## Mus musculus Transmembrane protein 50B (Tmem50b)

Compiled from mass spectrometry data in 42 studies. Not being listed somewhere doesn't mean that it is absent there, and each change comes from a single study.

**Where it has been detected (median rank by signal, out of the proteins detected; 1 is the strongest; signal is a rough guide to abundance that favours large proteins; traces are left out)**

- spinal cord stem cell cultures	no. 2200 of 7700 (1 study)
- hippocampus	no. 3100 of 6000 (5 studies, 1800 to 4800)
- brain endothelial cells	no. 3600 of 7200 (1 study)
- brain	no. 3500 of 6900 (7 studies, 2900 to 4700)
- primary neurons	no. 4100 of 9200 (1 study)
- stomach	no. 4000 of 7700 (1 study)
- kidney	no. 3800 of 6600 (2 studies, 3200 to 4400)
- dorsal root ganglion	no. 4400 of 8800 (2 studies, 4300 to 4400)
- hippocampal neurons	no. 4200 of 8000 (1 study)
- testis	no. 4500 of 8500 (2 studies, 3100 to 6000)
- heart	no. 4200 of 6300 (2 studies, 3400 to 4900)
- lung	no. 4900 of 8400 (3 studies, 3700 to 5100)
- colon	no. 5200 of 9400 (2 studies, 4500 to 6000)
- thoracic aorta	no. 5000 of 7900 (1 study)
- kidney glomerulus	no. 5300 of 8800 (1 study)
- pancreatic islets	no. 5400 of 8500 (2 studies, 5300 to 5500)

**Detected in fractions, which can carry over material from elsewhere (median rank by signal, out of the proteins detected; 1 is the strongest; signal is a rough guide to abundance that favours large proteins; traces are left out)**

- testis, extracellular vesicles	no. 25 of 500 (1 study)
- brain, extracellular vesicles	no. 310 of 3700 (1 study)

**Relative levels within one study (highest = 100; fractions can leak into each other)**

- fractions of 4T1 cells: motile vesicles 100, blebbisomes 51, 2800 g pellet 47, large extracellular vesicles 28, down to small extracellular vesicles 25

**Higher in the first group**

- activated vs naive — primary B cells from mouse lymph nodes — 4x (n=3)
- LPS and IL-4 (24 h) vs naive — CD19+ B cells sorted from lymph nodes of adult C57BL/6 mice — 1.7x (n=3)
- lysolecithin lesion at 7 dpi vs no injection — corpus callosum of mice — 1.6x (n=4)
- lysolecithin lesion at 14 dpi vs no injection — corpus callosum of mice — 1.6x (n=5)
- 2i + LIF medium vs serum + LIF medium — 46C mouse embryonic stem cells — 1.9x (n=2)
- GLP-1RA vs vehicle — hypothalamus of male diet-induced obese C57BL/6J mice — 1.6x (n=5)
- GLP-1RA/tesaglitazar conjugate vs vehicle — hypothalamus of male diet-induced obese C57BL/6J mice — 1.6x (n=5)
- Foxn1 overexpression vs GFP control, both in normoxia — cultured mouse keratinocytes co-cultured with dermal fibroblasts — 3.2x
- Foxn1 overexpression vs GFP control, both in hypoxia — cultured mouse keratinocytes co-cultured with dermal fibroblasts — 2.3x
- 4 weeks vs 1 week of age — kidney of C57BL/6J mice — 1.9x (n=10)
- 4F mini-oocytes (day 21) vs in vivo fully grown oocytes — oocyte-like cells (mini-oocytes) induced in culture from mouse embryonic stem cells vs fully grown oocytes collected from ovaries of mice — 1.5x (n=3)
- beta-cell Vps41 knockout vs floxed control — pancreatic islets of female mice — 2.9x (n=3)
- IFN-γ activation vs resting — phagosomes isolated from RAW264.7 mouse macrophages — quantified only in IFN-γ (n=3)

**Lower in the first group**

- 14-week-old vs 4-week-old females — sciatic nerve of C57BL/6J mice — 1.8x (n=3)
- spared nerve injury vs sham surgery, 14 days after — sciatic nerve of 4-week-old male mice — 1.7x (n=6)
- NHWD870 (4 mg/kg, 3 weeks) vs untreated — testis of six-week-old male C57 mice — 1.4x (n=3)

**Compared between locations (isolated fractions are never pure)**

- MoVes vs small EVs — extracellular vesicles from mouse 4T1 breast cancer cells — 4.6x higher (n=3)
- MoVes vs large EVs — extracellular vesicles from mouse 4T1 breast cancer cells — 3x higher (n=3)